## gpFI (Putative prophage major tail sheath protein), Pseudomonas aeruginosa [Q02TE1]

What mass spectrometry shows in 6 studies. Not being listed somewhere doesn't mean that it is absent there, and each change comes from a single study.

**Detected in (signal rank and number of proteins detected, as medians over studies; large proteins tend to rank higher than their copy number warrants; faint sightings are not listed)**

pellicle biofilm [rank 430 of 1800 (1 study)]
cultured cells [rank 1400 of 2600 (6 studies, 940 to 2900)]

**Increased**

10 µM calprotectin vs untreated [Pseudomonas aeruginosa PA14 cells grown in metal-replete chemically defined medium]: 2.7x (n=5)
nutrient-replete growth vs 48 h nitrogen starvation [Pseudomonas aeruginosa UCBPP-PA14 cells in MOPS minimal medium]: 8.7x (n=4)